Title: C4B63_2g33 (FCP1 homology domain-containing protein) in Trypanosoma cruzi

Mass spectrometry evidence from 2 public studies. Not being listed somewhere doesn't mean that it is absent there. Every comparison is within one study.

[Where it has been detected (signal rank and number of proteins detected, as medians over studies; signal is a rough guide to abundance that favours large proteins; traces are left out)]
  trypomastigotes [#1400 of 2300 (1 study)]

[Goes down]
  Trypanosoma cruzi Sylvio X10 metacyclic trypomastigotes purified from culture vs Trypanosoma cruzi Sylvio X10 epimastigotes from axenic culture; metacyclic trypomastigotes vs epimastigotes: 1.9x (n=4)
  Trypanosoma cruzi Sylvio X10 amastigotes purified from infected H9-C2 cardiomyocyte cultures vs Trypanosoma cruzi Sylvio X10 epimastigotes from axenic culture; amastigotes vs epimastigotes: 4x (n=4)
  Trypanosoma cruzi Sylvio X10 cell culture-derived trypomastigotes from infected H9-C2 cardiomyocyte cultures vs Trypanosoma cruzi Sylvio X10 epimastigotes from axenic culture; cell-derived trypomastigotes vs epimastigotes: 2.1x (n=4)